Ppp2cb (Serine/threonine-protein phosphatase 2A catalytic subunit beta isoform), Mus musculus [P62715]

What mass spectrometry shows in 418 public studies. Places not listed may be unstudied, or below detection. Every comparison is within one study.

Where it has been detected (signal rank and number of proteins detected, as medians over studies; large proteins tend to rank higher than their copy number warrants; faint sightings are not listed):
nucleus pulposus	no. 160 of 4300 (1 study)
hippocampal graft (Homo sapiens with Mus musculus)	no. 280 of 7600 (1 study)
corpus callosum	no. 230 of 5100 (2 studies, 210 to 250)
retinal progenitor cells	no. 230 of 4700 (1 study)
cerebral cortex	no. 270 of 5800 (10 studies, middle half 250 to 350)
subcutaneous adipose tissue	no. 290 of 6200 (2 studies, 150 to 430)
visceral adipose tissue	no. 340 of 6300 (2 studies, 200 to 480)
subcutaneous white adipose tissue	no. 370 of 6100 (1 study)
thalamus	no. 460 of 8800 (1 study)
cortical cultures (Mus musculus with Human alphaherpesvirus 1)	no. 320 of 4100 (1 study)
gonadal adipose tissue	no. 420 of 6400 (1 study)
spleen T cells	no. 320 of 3300 (1 study)
cultured hippocampal neurons	no. 380 of 4400 (1 study)
hypothalamus	no. 320 of 3200 (6 studies, 250 to 600)
C2C12 cells	no. 450 of 6100 (2 studies, 330 to 580)
Hepa 1-6 cells	no. 520 of 7800 (1 study)
anterior presomitic mesoderm	no. 520 of 7500 (1 study)
small cell lung cancer cells	no. 460 of 5700 (1 study)
somites	no. 540 of 7500 (1 study)
cortico-hippocampal neurons	no. 400 of 4000 (1 study)
cortical cultures	no. 410 of 4200 (1 study)
spermatocytes	no. 540 of 7000 (1 study)
mixed forebrain culture	no. 380 of 3300 (1 study)
pancreatic epithelial cells	no. 500 of 5400 (1 study)
posterior presomitic mesoderm	no. 580 of 7400 (1 study)
muscle satellite cells	no. 360 of 2700 (1 study)
TtT/GF cells	no. 300 of 2000 (1 study)
pancreatic cancer organoids	no. 500 of 5100 (1 study)
BV-2 cells	no. 580 of 7100 (2 studies, 500 to 660)
right ventricle	no. 500 of 4900 (3 studies, 360 to 3500)
MIN6 cells	no. 640 of 8300 (1 study)
Hoxb8-derived macrophages	no. 510 of 5100 (2 studies, 370 to 650)
head	no. 540 of 5800 (1 study)
bone marrow neutrophils	no. 460 of 4100 (2 studies, 180 to 750)
pericytes	no. 530 of 5000 (1 study)
large intestine	no. 660 of 7300 (1 study)
hippocampus	no. 510 of 4400 (25 studies, middle half 250 to 1800)
mIMCD3 cells	no. 580 of 5400 (1 study)
retina	no. 480 of 3800 (8 studies, middle half 330 to 640)
tenocytes	no. 630 of 6200 (1 study)
round spermatids	no. 630 of 6100 (2 studies, 540 to 720)
embryonic fibroblasts	no. 640 of 6400 (9 studies, middle half 580 to 1700)
Hoxb8 progenitor cells	no. 560 of 4800 (1 study)
full-grown oocytes	no. 480 of 3400 (1 study)
Hoxb8-derived neutrophils	no. 520 of 3900 (1 study)
ileum	no. 660 of 6100 (1 study)
skeletal muscle	no. 510 of 3500 (8 studies, middle half 430 to 660)
neural retina	no. 700 of 6200 (2 studies, 270 to 1100)
RAW264.7 cells	no. 640 of 5100 (2 studies, 500 to 770)
distal colon	no. 690 of 6000 (1 study)
gastruloids	no. 640 of 5000 (1 study)
spleen B cells	no. 700 of 5900 (2 studies, 620 to 780)
naive CD8+ T cells	no. 620 of 4700 (2 studies, 590 to 660)
thoracic aorta	no. 820 of 7900 (1 study)
T cells	no. 620 of 4500 (2 studies, 430 to 800)
lung	no. 760 of 6300 (13 studies, middle half 550 to 1500)
AML12 cells	no. 590 of 3700 (1 study)
proximal colon	no. 760 of 5900 (1 study)
circle of Willis	no. 630 of 4000 (1 study)
cultured microglia	no. 840 of 7000 (1 study)
T-cell blasts	no. 660 of 4100 (1 study)
bone marrow	no. 700 of 4400 (4 studies, 540 to 820)
pancreatic cancer cells	no. 880 of 7100 (1 study)
blastocyst	no. 700 of 4400 (3 studies, 420 to 2800)
Ba/F3 cells	no. 800 of 5700 (1 study)
pancreatic islets	no. 880 of 7000 (4 studies, 300 to 3500)
brain endothelial cells	no. 580 of 3000 (3 studies, 370 to 2000)
embryonic stem cells	no. 770 of 5300 (12 studies, middle half 520 to 1500)
cerebellum	no. 710 of 4400 (8 studies, middle half 270 to 1300)
kidney medullary cells	no. 700 of 4200 (1 study)
leukemia stem cells	no. 840 of 6100 (2 studies, 790 to 900)
reprogrammed hepatocytes	no. 680 of 3800 (1 study)
sperm	no. 710 of 4200 (3 studies, 700 to 820)
CD8+ T cells	no. 900 of 6800 (9 studies, middle half 390 to 1200)
granulosa cells	no. 630 of 3200 (1 study)
GT1-7 cells	no. 690 of 3700 (1 study)
forebrain	no. 990 of 7600 (1 study)
aorta	no. 600 of 2800 (4 studies, 550 to 870)
E0771 cells	no. 900 of 6000 (1 study)
fibroblasts	no. 1000 of 7900 (1 study)
Paneth cells (Mus musculus with Salmonella enterica)	no. 810 of 4600 (1 study)
pancreas	no. 1000 of 7000 (3 studies, 870 to 1700)
Paneth cells	no. 820 of 4600 (1 study)
lymph node T cells	no. 1000 of 7000 (1 study)
heart	no. 840 of 4600 (13 studies, middle half 420 to 2600)
hematopoietic progenitor cells	no. 1000 of 6600 (1 study)
renal proximal tubule cells	no. 570 of 2000 (1 study)
small intestine	no. 910 of 5200 (1 study)
lung adenocarcinoma cells	no. 960 of 5500 (1 study)
brain	no. 860 of 4400 (29 studies, middle half 470 to 2200)
NIH-3T3 cells	no. 980 of 5700 (5 studies, 700 to 1400)
blood basophils	no. 800 of 3700 (1 study)
blood myeloid cells	no. 1000 of 6000 (1 study)
ML-1 cells	no. 1100 of 7100 (1 study)
striatum	no. 1100 of 6100 (6 studies, 780 to 2700)
macrophages	no. 1000 of 5500 (2 studies, 410 to 1600)
colon	no. 1300 of 8200 (4 studies, 660 to 1400)
astrocytes	no. 1100 of 6800 (2 studies, 530 to 1800)
bone marrow-derived dendritic cells	no. 820 of 3200 (1 study)
tear fluid	no. 470 of 1100 (1 study)
lens fiber cells	no. 700 of 2300 (1 study)
primary neurons	no. 1400 of 9200 (1 study)
brown adipose tissue	no. 890 of 3600 (4 studies, 450 to 2500)
testis	no. 1100 of 5200 (5 studies, 900 to 3500)
spinal cord macrophages	no. 1400 of 8400 (1 study)
LM3 cells	no. 1100 of 5800 (1 study)
glomerular endothelial cells	no. 970 of 4000 (1 study)
podocytes	no. 920 of 3500 (1 study)
rod photoreceptors	no. 520 of 1100 (1 study)
gastrocnemius muscle	no. 1100 of 4700 (2 studies)
glomerulus	no. 1100 of 4200 (3 studies, 920 to 1700)
IMG microglial cells	no. 1400 of 7700 (2 studies, 670 to 2200)
monocytic MDSCs	no. 720 of 1900 (1 study)
preCFU-E bone marrow progenitors	no. 1100 of 4400 (1 study)
spermatogonia	no. 1300 of 5900 (2 studies, 420 to 2200)
mesangial cells	no. 1000 of 3500 (1 study)
microglia	no. 1400 of 6100 (8 studies, middle half 970 to 2300)
kidney	no. 1400 of 5800 (10 studies, middle half 1100 to 3300)
preMegE bone marrow progenitors	no. 1200 of 4200 (1 study)
hepatoma cells	no. 1700 of 8600 (1 study)
lung tumor-derived cells	no. 770 of 1800 (1 study)
cornea	no. 610 of 1100 (1 study)
tendon	no. 890 of 2300 (1 study)
morula	no. 1300 of 4300 (2 studies, 440 to 2100)
alveolar type 2 cells	no. 1200 of 3700 (1 study)
kidney cortex	no. 800 of 1700 (1 study)
reticulocytes	no. 880 of 2000 (1 study)
quadriceps muscle	no. 1300 of 4200 (2 studies, 1200 to 1400)
oocytes	no. 1100 of 3000 (4 studies, 720 to 2600)
B cells	no. 1800 of 7000 (2 studies, 600 to 2900)
bEnd.3 cells	no. 1500 of 5300 (2 studies, 460 to 2600)
cardiac outflow tract	no. 1700 of 6200 (1 study)
peritoneal exudate cells	no. 1600 of 4700 (1 study)
Th17 cells	no. 1600 of 4600 (2 studies, 620 to 2500)
pluripotent stem cells	no. 2000 of 7000 (1 study)
cortex	no. 1200 of 2500 (2 studies, 110 to 2200)
left ventricle	no. 1600 of 4900 (4 studies, 300 to 3200)
kidney (Mus musculus with Mouse kidney parvovirus)	no. 1100 of 2100 (1 study)
embryo	no. 1700 of 5400 (2 studies, 660 to 2800)
KPK cells	no. 1400 of 3700 (1 study)
gastric epithelial cells	no. 1600 of 4400 (1 study)
spinal cord	no. 1800 of 5400 (2 studies, 270 to 3400)
peripheral nerve	no. 1400 of 2900 (1 study)
cortical neurons (Mus musculus with West Nile virus)	no. 1800 of 4800 (1 study)
colon (Mus musculus with Citrobacter rodentium)	no. 1700 of 4700 (1 study)
liver	no. 1900 of 5400 (28 studies, middle half 1300 to 2800)
gonadal white adipocytes	no. 2300 of 7600 (1 study)
cerebrospinal fluid	no. 1200 of 2200 (1 study)
late 2-cell embryo	no. 1900 of 5200 (2 studies, 1800 to 2000)
lung tumor	no. 1900 of 5000 (2 studies, 720 to 3000)
cortical neurons	no. 2000 of 4900 (3 studies, 380 to 2900)
late 1-cell embryo	no. 2000 of 5200 (2 studies, 1800 to 2200)
intestinal epithelial cells	no. 2400 of 7300 (1 study)
dorsal root ganglion	no. 2500 of 7900 (3 studies, 1100 to 3200)
cancer-associated fibroblasts	no. 2100 of 5500 (1 study)
KP-1 cells	no. 1800 of 3600 (1 study)
peritoneal mast cells	no. 2000 of 4700 (1 study)
CD4+ T cells	no. 2300 of 6100 (5 studies, 390 to 3700)
spleen	no. 2600 of 7500 (9 studies, middle half 940 to 3400)
cardiomyocytes	no. 2300 of 5800 (2 studies, 950 to 3700)
colon epithelial cells	no. 2100 of 4700 (3 studies, 1500 to 5000)
spinal cord stem cell cultures	no. 2700 of 7700 (1 study)
prefrontal cortex	no. 2400 of 5600 (2 studies, 520 to 4200)
neural stem cells	no. 1800 of 3100 (3 studies, 470 to 2000)
embryonic cerebral cortex	no. 2600 of 6200 (2 studies, 2100 to 3100)
MII oocytes	no. 2400 of 5200 (2 studies, 2000 to 2900)
jejunum	no. 2900 of 7600 (2 studies, 1600 to 4200)
sciatic nerve	no. 2300 of 4500 (5 studies, 450 to 4800)
C2C12 myotubes	no. 2300 of 4700 (2 studies, 1100 to 3600)
bone marrow-derived macrophages	no. 2700 of 6200 (6 studies, 570 to 5200)
stomach	no. 3200 of 7700 (3 studies, 730 to 3900)
cortical GFP-negative cells	no. 2500 of 4700 (1 study)
neocortex	no. 2700 of 5100 (1 study)
Th2 cells	no. 3200 of 7200 (2 studies, 1600 to 4800)
mast cells	no. 3100 of 6600 (1 study)
CLU177 cells	no. 2500 of 4100 (1 study)
intestine	no. 2800 of 5300 (2 studies, 1200 to 4500)
natural killer cells	no. 2700 of 4600 (2 studies, 2500 to 2900)
heart left ventricle	no. 2600 of 4200 (1 study)
blood progenitor cells	no. 3700 of 8300 (1 study)
cortical astrocytes	no. 3500 of 6500 (1 study)
hippocampal neurons	no. 4000 of 8000 (1 study)
LLC cells	no. 3300 of 5500 (1 study)
intestinal organoids	no. 3100 of 4600 (1 study)
liver sinusoidal endothelial cells	no. 3800 of 6500 (1 study)
epididymal white adipose tissue	no. 3300 of 4800 (1 study)
B16 cells	no. 3500 of 5600 (1 study)
lung fibroblasts	no. 4100 of 7100 (1 study)
cytotoxic T cells	no. 4000 of 6600 (5 studies, 730 to 4500)
MutuDC cells	no. 3900 of 6400 (1 study)
NSC-34 cells	no. 3900 of 6300 (1 study)
colon epithelium (Mus musculus with Citrobacter rodentium)	no. 4200 of 6300 (1 study)
diaphragm	no. 4100 of 6100 (1 study)

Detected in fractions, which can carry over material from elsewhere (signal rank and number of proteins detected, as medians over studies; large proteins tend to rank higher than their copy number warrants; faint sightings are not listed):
bone marrow, cytoplasm	no. 370 of 7300 (1 study)
brain endothelial cells, extracellular vesicles	no. 310 of 4900 (1 study)
C2C12 cells, cytoplasm	no. 470 of 6900 (1 study)
synaptosomes	no. 320 of 3000 (1 study)
embryonic fibroblasts, cytoplasm	no. 280 of 2000 (1 study)
brain and spinal cord, myelin	no. 420 of 4400 (1 study)
cerebral cortex, synaptoneurosomes	no. 620 of 8600 (1 study)
hippocampus, P2 membrane fraction	no. 360 of 2900 (1 study)
hippocampus, FACS-sorted mossy fiber synaptosomes	no. 340 of 2400 (1 study)
small intestine, extracellular vesicles	no. 220 of 900 (1 study)
hippocampus, synaptosomes	no. 400 of 2700 (2 studies, 370 to 430)
C2C12 cells, nucleus	no. 600 of 5800 (1 study)
cultured cancer cell lines, extracellular vesicles	no. 300 of 1400 (1 study)
cortical cultures, culture medium (Mus musculus with Human alphaherpesvirus 1)	no. 450 of 2600 (1 study)
embryonic stem cells, nucleus	no. 580 of 4200 (1 study)
inferior colliculus, synaptosome-enriched P2 fraction	no. 630 of 4700 (1 study)
lung, extracellular vesicles	no. 550 of 3600 (1 study)
cortical cultures, culture medium	no. 470 of 2500 (1 study)
pancreatic cancer cells, culture medium	no. 500 of 2800 (1 study)
hepatic stellate cells, cytosol	no. 530 of 3100 (1 study)
T-cell blasts, exosomes	no. 660 of 3500 (1 study)
primary myoblasts, cytoplasm	no. 700 of 3800 (1 study)
striatum, synaptosomes	no. 1000 of 7800 (1 study)
MH-S cells, extracellular vesicles	no. 770 of 4300 (1 study)
astrocytes, culture medium	no. 700 of 3400 (1 study)
embryonic fibroblasts, membranes	no. 780 of 3700 (1 study)
dental epithelium, nucleus	no. 580 of 2000 (1 study)
hepatic stellate cells, membranes	no. 820 of 3900 (1 study)
T-cell blasts, T-cell immunological synaptosomes	no. 760 of 3300 (1 study)
heart left ventricle, soluble fraction	no. 990 of 5500 (1 study)
liver, cytoplasm	no. 1100 of 6600 (1 study)
brain, membranes	no. 900 of 4000 (2 studies, 810 to 1000)
bone marrow, membranes	no. 1300 of 8500 (1 study)
cerebral cortex, cytosol	no. 1500 of 8200 (1 study)
gonadal white adipocytes, culture medium	no. 1600 of 6900 (1 study)
hippocampus, cytosol	no. 1800 of 7800 (1 study)
embryonic stem cells, chromatin	no. 1900 of 7900 (1 study)
cerebral cortex, synaptosomes	no. 2300 of 8100 (1 study)

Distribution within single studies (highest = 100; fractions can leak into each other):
4-cell embryo 100, late 1-cell embryo 79, 8-cell embryo 76, late 2-cell embryo 74, down to blastocyst 46
brain 100, heart 95, skeletal muscle 80, subcutaneous white adipose tissue 74, down to spleen 21
dorsal spinal cord 100, dorsal root ganglion 68, sciatic nerve 42
fractions of neural stem cells: cytosol 100, whole 49, nucleus 26
fractions of 4T1 cells: 2800 g pellet 100, large extracellular vesicles 66, small extracellular vesicles 54, blebbisomes 31, down to motile vesicles 14

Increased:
heart tissue of mice | heterozygous Chchd10 mutant knock-in vs wild type | 1.4× (n=4)
immortalized mouse macrophages with CRISPR MARCKS knockout | LPS (24 h) vs untreated, in MARCKS knockout cells | 2.1× (n=3)
liver of C57BL/6N-background mice | Apc/Smad4 intestinal cancer cachexia vs wild-type littermates, males | 1.4× (n=2)
livers of adult female mice after 24 h fasting | hepatocyte Tsc1 knockout with RagA GTP vs wild type | 1.4× (n=4)
right ventricle of mice | Pkp2 conditional knockout vs control | 1.6× (n=5)

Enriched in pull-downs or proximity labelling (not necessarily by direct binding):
streptavidin pull-downs of biotin-tetrazine clicked proteins from mouse DC2.4 dendritic cells | 10 µM sterculic acid vs vehicle, no LPS | 2× (n=3)
streptavidin pull-downs of biotin-tetrazine clicked proteins from mouse DC2.4 dendritic cells | 10 µM sterculic acid vs vehicle, both after 100 ng/mL LPS for 24 h | 2.5× (n=3)
microcystin-LR bead pull-downs from mouse embryonic fibroblasts | microcystin-LR beads vs empty beads, double knockout cells | 7.7× (n=3)
streptavidin pull-downs from striatum of adult mice with APEX2 expressed in dopaminergic neurons | APEX2 labeling vs APEX2-negative control | quantified only in Str APEX2 (n=4)
anti-inceptor immunoprecipitates from testis of adult wild-type mice vs anti-IgG isotype control immunoprecipitates from testis of adult wild-type mice | inceptor antibody IP vs isotype control IP | 2.9× (n=6)

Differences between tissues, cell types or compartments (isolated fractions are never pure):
extracellular vesicles from mouse 4T1 breast cancer cells | MoVes vs small EVs | 3.5× lower (n=3)
extracellular vesicles from mouse 4T1 breast cancer cells | MoVes vs large EVs | 5.4× lower (n=3)
mouse neural stem cells | nucleus vs whole cell input | 1.9× lower (n=4)
mouse neural stem cells | nucleus vs cytosol | 4× lower (n=4)
Mus musculus T-cell blasts | exosomes vs parental cell lysate | 1.6× lower (n=3)